== DeHydrogenases, Short chain (CELE_DC2.5), Caenorhabditis elegans [Q9UAW2] ==

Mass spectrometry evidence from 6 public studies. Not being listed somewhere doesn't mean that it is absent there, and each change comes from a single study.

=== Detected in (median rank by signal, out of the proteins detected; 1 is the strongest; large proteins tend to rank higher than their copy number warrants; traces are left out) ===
  whole body: #2600 of 5200 (2 studies, 2000 to 3100)
  young adult: #2700 of 5400 (1 study)
  whole animal: #3100 of 5500 (2 studies, 2400 to 3800)

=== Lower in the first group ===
  insoluble protein aggregates from Caenorhabditis elegans; day 6 vs day 0, wild type: quantified only in wt D0 (n=3)